## COP9 signalosome complex subunit 8 (COPS8) in Bos taurus

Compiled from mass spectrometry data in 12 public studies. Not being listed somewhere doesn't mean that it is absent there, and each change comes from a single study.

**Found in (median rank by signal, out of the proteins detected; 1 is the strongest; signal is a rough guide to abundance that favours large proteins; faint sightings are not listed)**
* submandibular gland [#1100 of 3100 (1 study)]
* MDBK cells [#1200 of 3100 (1 study)]
* MDBK cells (Bos taurus with Caprine alphaherpesvirus 1) [#1200 of 3100 (1 study)]
* kidney [#1700 of 5200 (1 study)]
* 8-12 cell embryo [#980 of 1600 (1 study)]
* blastocyst [#1200 of 2000 (1 study)]
* cumulus cells [#1300 of 2100 (1 study)]
* granulosa cells [#2000 of 4100 (1 study)]
* anterior pituitary [#2100 of 3800 (1 study)]
* testis [#2400 of 4400 (1 study)]
* rumen epithelium [#2100 of 3000 (1 study)]
* arcuate nucleus [#2700 of 4300 (1 study)]

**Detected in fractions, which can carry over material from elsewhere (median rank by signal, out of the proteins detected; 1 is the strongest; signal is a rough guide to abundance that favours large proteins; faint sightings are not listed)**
* endometrium, decellularized extracellular matrix [#400 of 1900 (1 study)]
* oviduct, decellularized extracellular matrix [#480 of 2500 (1 study)]
* ovarian cortex, decellularized extracellular matrix [#450 of 1900 (1 study)]
* ovarian medulla, decellularized extracellular matrix [#520 of 2200 (1 study)]

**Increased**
* conventional differentiation medium vs undifferentiated myoblasts in myoblast medium [primary bovine myoblast lines derived from skeletal muscle and expanded in culture]: 1.5x (n=2)